fadE25 (Probable acyl-CoA dehydrogenase FadE25) in Mycobacterium tuberculosis [P9WQG1]

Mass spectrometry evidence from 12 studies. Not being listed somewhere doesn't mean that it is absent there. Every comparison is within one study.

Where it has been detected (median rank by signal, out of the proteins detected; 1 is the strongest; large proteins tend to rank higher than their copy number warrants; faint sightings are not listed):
• cultured cells; rank 140 of 2000 (11 studies, middle half 88 to 200)

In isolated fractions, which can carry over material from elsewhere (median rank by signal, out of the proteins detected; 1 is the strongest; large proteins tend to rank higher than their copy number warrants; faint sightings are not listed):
• cultured cells, culture medium; rank 150 of 760 (2 studies, 95 to 210)

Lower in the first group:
• acid stress pH 4.5 vs pH 6.5, in culture filtrate of Mycobacterium tuberculosis clinical isolate S169 cultures: 7.1-fold (n=3)